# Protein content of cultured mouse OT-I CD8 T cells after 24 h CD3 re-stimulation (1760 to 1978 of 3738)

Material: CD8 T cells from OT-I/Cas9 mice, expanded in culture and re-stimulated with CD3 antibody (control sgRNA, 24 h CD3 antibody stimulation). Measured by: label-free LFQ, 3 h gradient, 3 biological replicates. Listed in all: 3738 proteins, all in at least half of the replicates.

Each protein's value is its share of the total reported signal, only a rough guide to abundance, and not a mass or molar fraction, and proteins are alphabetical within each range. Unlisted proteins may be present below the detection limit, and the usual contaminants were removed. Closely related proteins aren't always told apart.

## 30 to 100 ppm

| Symbol | Protein id | Description |
| --- | --- | --- |
| Aarsd1 | Q3THG9 | Alanyl-tRNA editing protein Aarsd1 |
| Acadm | P45952 | Medium-chain specific acyl-CoA dehydrogenase, mitochondrial |
| Actn1 | Q7TPR4 | Alpha-actinin-1 |
| Adam8 | Q05910 | Disintegrin and metalloproteinase domain-containing protein 8 |
| Afg3l2 | Q8JZQ2 | Mitochondrial inner membrane m-AAA protease component AFG3L2 |
| Agps | Q8C0I1 | Alkyldihydroxyacetonephosphate synthase, peroxisomal |
| Alcam | Q61490 | CD166 antigen |
| Apeh | Q8R146 | Acylamino-acid-releasing enzyme |
| Apmap | Q9D7N9 | Adipocyte plasma membrane-associated protein |
| Apobr | Q8VBT6 | Apolipoprotein B receptor |
| Apool | Q78IK4 | MICOS complex subunit Mic27 |
| Arfgap1 | Q9EPJ9 | ADP-ribosylation factor GTPase-activating protein 1 |
| Arhgap17 | Q3UIA2 | Rho GTPase-activating protein 17 |
| Arhgef7 | Q9ES28 | Rho guanine nucleotide exchange factor 7 |
| Arl6ip1 | Q9JKW0 | ADP-ribosylation factor-like protein 6-interacting protein 1 |
| Atp6v1c1 | Q9Z1G3 | V-type proton ATPase subunit C 1 |
| Atxn10 | P28658 | Ataxin-10 |
| Batf3 | Q9D275 | Basic leucine zipper transcriptional factor ATF-like 3 |
| Bcat1 | P24288 | Branched-chain-amino-acid aminotransferase, cytosolic |
| Blmh | Q8R016 | Bleomycin hydrolase |
| Cbl | P22682 | E3 ubiquitin-protein ligase CBL |
| Cd2bp2 | Q9CWK3 | CD2 antigen cytoplasmic tail-binding protein 2 |
| Cdk11b | P24788 | Cyclin-dependent kinase 11B |
| Cdk6 | Q64261 | Cyclin-dependent kinase 6 |
| Cebpz | P53569 | CCAAT/enhancer-binding protein zeta |
| Cep170 | Q6A065 | Centrosomal protein of 170 kDa |
| Cep250 | Q60952 | Centrosome-associated protein CEP250 |
| Cers2 | Q924Z4 | Ceramide synthase 2 |
| Cggbp1 | Q8BHG9 | CGG triplet repeat-binding protein 1 |
| Cks2 | P56390 | Cyclin-dependent kinases regulatory subunit 2 |
| Clns1a | Q61189 | Methylosome subunit pICln |
| Cmc1 | Q9CPZ8 | COX assembly mitochondrial protein homolog |
| Cnp | P16330 | 2',3'-cyclic-nucleotide 3'-phosphodiesterase |
| Cnpy4 | Q8BQ47 | Protein canopy homolog 4 |
| Cobll1 | Q3UMF0 | Cordon-bleu protein-like 1 |
| Cope | O89079 | Coatomer subunit epsilon |
| Coro2a | Q8C0P5 | Coronin-2A |
| Ctsz | Q9WUU7 | Cathepsin Z |
| Cul1 | Q9WTX6 | Cullin-1 |
| Cul4b | A2A432 | Cullin-4B |
| Dap | Q91XC8 | Death-associated protein 1 |
| Ddrgk1 | Q80WW9 | DDRGK domain-containing protein 1 |
| Ddx20 | Q9JJY4 | Probable ATP-dependent RNA helicase DDX20 |
| Ddx51 | Q6P9R1 | ATP-dependent RNA helicase DDX51 |
| Degs1 | O09005 | Sphingolipid delta(4)-desaturase DES1 |
| Dffa | O54786 | DNA fragmentation factor subunit alpha |
| Dimt1 | Q9D0D4 | Dimethyladenosine transferase |
| Dnajb6 | O54946 | DnaJ homolog subfamily B member 6 |
| Dock11 | A2AF47 | Dedicator of cytokinesis protein 11 |
| Dynlrb1 | P62627 | Dynein light chain roadblock-type 1 |
| Ech1 | O35459 | Delta(3,5)-Delta(2,4)-dienoyl-CoA isomerase, mitochondrial |
| Eif2b4 | Q61749 | Translation initiation factor eIF2B subunit delta |
| Endod1 | Q8C522 | Endonuclease domain-containing 1 protein |
| Epb41 | P48193 | Protein 4.1 |
| Eps15l1 | Q60902 | Epidermal growth factor receptor substrate 15-like 1 |
| Esyt2 | Q3TZZ7 | Extended synaptotagmin-2 |
| Exosc3 | Q7TQK4 | Exosome complex component RRP40 |
| Exosc6 | Q8BTW3 | Exosome complex component MTR3 |
| Faf2 | Q3TDN2 | FAS-associated factor 2 |
| Fdxr | Q61578 | NADPH:adrenodoxin oxidoreductase, mitochondrial |
| Fgfr1op2 | Q9CRA9 | FGFR1 oncogene partner 2 homolog |
| Flot1 | O08917 | Flotillin-1 |
| Foxp1 | P58462 | Forkhead box protein P1 |
| Fxr2 | Q9WVR4 | RNA-binding protein FXR2 |
| Gadd45gip1 | Q9CR59 | Large ribosomal subunit protein mL64 |
| Gak | Q99KY4 | Cyclin-G-associated kinase |
| Gapvd1 | Q6PAR5 | GTPase-activating protein and VPS9 domain-containing protein 1 |
| Gimap1 | P70224 | GTPase IMAP family member 1 |
| Gmppb | Q8BTZ7 | Mannose-1-phosphate guanylyltransferase catalytic subunit beta |
| Gpsm3 | Q3U1Z5 | G-protein-signaling modulator 3 |
| Gpx4 | O70325 | Phospholipid hydroperoxide glutathione peroxidase GPX4 |
| Grcc10 | O35127 | Protein C10 |
| Gtf2e2 | Q9D902 | General transcription factor IIE subunit 2 |
| Gzmf | P08883 | Granzyme F |
| H2-T23 | P06339 | H-2 class I histocompatibility antigen, D-37 alpha chain |
| Hccs | P53702 | Holocytochrome c-type synthase |
| Heatr3 | Q8BQM4 | HEAT repeat-containing protein 3 |
| Hmgn5 | Q9JL35 | High mobility group nucleosome-binding domain-containing protein 5 |
| Hook3 | Q8BUK6 | Protein Hook homolog 3 |
| Hpf1 | Q8CFE2 | Histone PARylation factor 1 |
| Hsd17b10 | O08756 | 3-hydroxyacyl-CoA dehydrogenase type-2 |
| Htatsf1 | Q8BGC0 | 17S U2 SnRNP complex component HTATSF1 |
| Icam1 | P13597 | Intercellular adhesion molecule 1 |
| Ikbkg | O88522 | NF-kappa-B essential modulator |
| Il2rg | P34902 | Cytokine receptor common subunit gamma |
| Ilkap | Q8R0F6 | Integrin-linked kinase-associated serine/threonine phosphatase 2C |
| Incenp | Q9WU62 | Inner centromere protein |
| Irgm1 | Q60766 | Immunity-related GTPase family M protein 1 |
| Jarid2 | Q62315 | Protein Jumonji |
| Kcnab2 | P62482 | Voltage-gated potassium channel subunit beta-2 |
| Kdm3a | Q6PCM1 | Lysine-specific demethylase 3A |
| Klc1 | O88447 | Kinesin light chain 1 |
| Lamtor5 | Q9D1L9 | Ragulator complex protein LAMTOR5 |
| Lims1 | Q99JW4 | LIM and senescent cell antigen-like-containing domain protein 1 |
| Lin7c | O88952 | Protein lin-7 homolog C |
| Lrch4 | Q921G6 | Leucine-rich repeat and calponin homology domain-containing protein 4 |
| Lsm7 | Q9CQQ8 | U6 snRNA-associated Sm-like protein LSm7 |
| Lzic | Q8K3C3 | Protein LZIC |
| Man2b1 | O09159 | Lysosomal alpha-mannosidase |
| Man2b2 | O54782 | Epididymis-specific alpha-mannosidase |
| Mark2 | Q05512 | Serine/threonine-protein kinase MARK2 |
| Mcmbp | Q8R3C0 | Mini-chromosome maintenance complex-binding protein |
| Med14 | A2ABV5 | Mediator of RNA polymerase II transcription subunit 14 |
| Mocs3 | A2BDX3 | Adenylyltransferase and sulfurtransferase MOCS3 |
| Morf4l1 | P60762 | Mortality factor 4-like protein 1 |
| Mrfap1 | Q9CQL7 | MORF4 family-associated protein 1 |
| Mrpl24 | Q9CQ06 | Large ribosomal subunit protein uL24m |
| Mrpl3 | Q99N95 | Large ribosomal subunit protein uL3m |
| Mrpl43 | Q99N89 | Large ribosomal subunit protein mL43 |
| Mrps21 | P58059 | Small ribosomal subunit protein bS21m |
| Mrps35 | Q8BJZ4 | Small ribosomal subunit protein mS35 |
| Mrps5 | Q99N87 | Small ribosomal subunit protein uS5m |
| Mrps6 | P58064 | Small ribosomal subunit protein bS6m |
| Mrps7 | Q80X85 | Small ribosomal subunit protein uS7m |
| Napg | Q9CWZ7 | Gamma-soluble NSF attachment protein |
| Nbeal2 | Q6ZQA0 | Neurobeachin-like protein 2 |
| Ncbp3 | Q8BZR9 | Nuclear cap-binding protein subunit 3 |
| Nck1 | Q99M51 | SH2/SH3 adapter protein Nck1 |
| Ndufa9 | Q9DC69 | NADH dehydrogenase [ubiquinone] 1 alpha subcomplex subunit 9, mitochondrial |
| Ndufs3 | Q9DCT2 | NADH dehydrogenase [ubiquinone] iron-sulfur protein 3, mitochondrial |
| Ndufs7 | Q9DC70 | NADH dehydrogenase [ubiquinone] iron-sulfur protein 7, mitochondrial |
| Ndufv2 | Q9D6J6 | NADH dehydrogenase [ubiquinone] flavoprotein 2, mitochondrial |
| Nefh | P19246 | Neurofilament heavy polypeptide |
| Nomo1 | Q6GQT9 | BOS complex subunit NOMO1 |
| Nsd3 | Q6P2L6 | Histone-lysine N-methyltransferase NSD3 |
| Nubp1 | Q9R060 | Cytosolic Fe-S cluster assembly factor NUBP1 |
| Ociad1 | Q9CRD0 | OCIA domain-containing protein 1 |
| Opa1 | P58281 | Dynamin-like GTPase OPA1, mitochondrial |
| Otud4 | B2RRE7 | OTU domain-containing protein 4 |
| Pacs1 | Q8K212 | Phosphofurin acidic cluster sorting protein 1 |
| Pafah1b1 | P63005 | Platelet-activating factor acetylhydrolase IB subunit beta |
| Paip2b | Q91W45 | Polyadenylate-binding protein-interacting protein 2B |
| Pclaf | Q9CQX4 | PCNA-associated factor |
| Pde12 | Q3TIU4 | 2',5'-phosphodiesterase 12 |
| Phpt1 | Q9DAK9 | 14 kDa phosphohistidine phosphatase |
| Pkn1 | P70268 | Serine/threonine-protein kinase N1 |
| Pld3 | O35405 | 5'-3' exonuclease PLD3 |
| Plekha2 | Q9ERS5 | Pleckstrin homology domain-containing family A member 2 |
| Plpbp | Q9Z2Y8 | Pyridoxal phosphate homeostasis protein |
| Pnp | P23492 | Purine nucleoside phosphorylase |
| Pom121 | Q8K3Z9 | Nuclear envelope pore membrane protein POM 121 |
| Por | P37040 | NADPH--cytochrome P450 reductase |
| Ppil3 | Q9D6L8 | Peptidyl-prolyl cis-trans isomerase-like 3 |
| Ppil4 | Q9CXG3 | Peptidyl-prolyl cis-trans isomerase-like 4 |
| Ppp1r9b | Q6R891 | Neurabin-2 |
| Ppp2r2a/Ppp2r2c | Q6P1F6 | Serine/threonine-protein phosphatase 2A 55 kDa regulatory subunit B alpha isoform |
| Prkaca | P05132 | cAMP-dependent protein kinase catalytic subunit alpha |
| Prkcq | Q02111 | Protein kinase C theta type |
| Prpsap1 | Q9D0M1 | Phosphoribosyl pyrophosphate synthase-associated protein 1 |
| Psmb3 | Q9R1P1 | Proteasome subunit beta type-3 |
| Psmd14 | O35593 | 26S proteasome non-ATPase regulatory subunit 14 |
| Pus1 | Q9WU56 | Pseudouridylate synthase 1 homolog |
| Pwp1 | Q99LL5 | Periodic tryptophan protein 1 homolog |
| Q3TQI7 | Q3TQI7 | Splicing factor C9orf78 homolog |
| Q6PIU9 | Q6PIU9 | Uncharacterized protein FLJ45252 homolog |
| Rab18 | P35293 | Ras-related protein Rab-18 |
| Rab27a | Q9ERI2 | Ras-related protein Rab-27A |
| Rbm12 | Q8R4X3 | RNA-binding protein 12 |
| Rbm4/Rbm4b | Q8C7Q4 | RNA-binding protein 4 |
| Rbm42 | Q91V81 | RNA-binding protein 42 |
| Rbpj | P31266 | Recombining binding protein suppressor of hairless |
| Rcn2 | Q8BP92 | Reticulocalbin-2 |
| Rfc1 | P35601 | Replication factor C subunit 1 |
| Rfc3 | Q8R323 | Replication factor C subunit 3 |
| Rnaseh2b | Q80ZV0 | Ribonuclease H2 subunit B |
| Rnf2 | Q9CQJ4 | E3 ubiquitin-protein ligase RING2 |
| Rock2 | P70336 | Rho-associated protein kinase 2 |
| Rps19bp1 | Q8C6B9 | Active regulator of SIRT1 |
| Rps6ka3 | P18654 | Ribosomal protein S6 kinase alpha-3 |
| Rras2 | P62071 | Ras-related protein R-Ras2 |
| Rrm2 | P11157 | Ribonucleoside-diphosphate reductase subunit M2 |
| Rrp15 | Q9CYX7 | RRP15-like protein |
| RtcA | Q9D7H3 | RNA 3'-terminal phosphate cyclase |
| Sap30bp | Q02614 | SAP30-binding protein |
| Sbno1 | Q689Z5 | Protein strawberry notch homolog 1 |
| Sec13 | Q9D1M0 | Protein SEC13 homolog |
| Serpinb6 | Q60854 | Serpin B6 |
| Sfswap | Q3USH5 | Splicing factor, suppressor of white-apricot homolog |
| Slc25a11 | Q9CR62 | Mitochondrial 2-oxoglutarate/malate carrier protein |
| Smad2 | Q62432 | Mothers against decapentaplegic homolog 2 |
| Spp1 | P10923 | Osteopontin |
| Srsf9 | Q9D0B0 | Serine/arginine-rich splicing factor 9 |
| Ssr3 | Q9DCF9 | Translocon-associated protein subunit gamma |
| Ssr4 | Q62186 | Translocon-associated protein subunit delta |
| Stat4 | P42228 | Signal transducer and activator of transcription 4 |
| Stat5b | P42232 | Signal transducer and activator of transcription 5B |
| Strn | O55106 | Striatin |
| Stx12 | Q9ER00 | Syntaxin-12 |
| Tbl2 | Q9R099 | Transducin beta-like protein 2 |
| Tiprl | Q8BH58 | TIP41-like protein |
| Tma16 | Q9CR02 | Translation machinery-associated protein 16 |
| Tnfrsf18 | O35714 | Tumor necrosis factor receptor superfamily member 18 |
| Tp53bp1 | P70399 | TP53-binding protein 1 |
| Tpd52 | Q62393 | Tumor protein D52 |
| Tra2a | Q6PFR5 | Transformer-2 protein homolog alpha |
| Traf3ip3 | Q8C0G2 | TRAF3-interacting JNK-activating modulator |
| Ttll12 | Q3UDE2 | Tubulin--tyrosine ligase-like protein 12 |
| Ube2d3/Ube2d2 | P61079 | Ubiquitin-conjugating enzyme E2 D3 |
| Ubfd1 | Q78JW9 | Ubiquitin domain-containing protein UBFD1 |
| Ubr4 | A2AN08 | E3 ubiquitin-protein ligase UBR4 |
| Ubr5 | Q80TP3 | E3 ubiquitin-protein ligase UBR5 |
| Unc45a | Q99KD5 | Protein unc-45 homolog A |
| Urb1 | Q571H0 | Nucleolar pre-ribosomal-associated protein 1 |
| Usp7 | Q6A4J8 | Ubiquitin carboxyl-terminal hydrolase 7 |
| Utp23 | Q9CX11 | rRNA-processing protein UTP23 homolog |
| Utp4 | Q8R2N2 | U3 small nucleolar RNA-associated protein 4 homolog |
| Vamp3 | P63024 | Vesicle-associated membrane protein 3 |
| Vma22 | Q8VE99 | Vacuolar ATPase assembly protein VMA22 |
| Vti1b | O88384 | Vesicle transport through interaction with t-SNAREs homolog 1B |
| Wdr5 | P61965 | WD repeat-containing protein 5 |
| Xab2 | Q9DCD2 | Pre-mRNA-splicing factor SYF1 |
| Xirp2 | Q4U4S6 | Xin actin-binding repeat-containing protein 2 |
| Xpnpep1 | Q6P1B1 | Xaa-Pro aminopeptidase 1 |
| Ylpm1 | Q9R0I7 | YLP motif-containing protein 1 |
| Yme1l1 | O88967 | ATP-dependent zinc metalloprotease YME1L1 |
| Ythdf2 | Q91YT7 | YTH domain-containing family protein 2 |
| Zcchc8 | Q9CYA6 | Zinc finger CCHC domain-containing protein 8 |
| Zfp36l2 | P23949 | mRNA decay activator protein ZFP36L2 |
| Zwint | Q9CQU5 | Outer kinetochore KNL1 complex subunit ZWINT |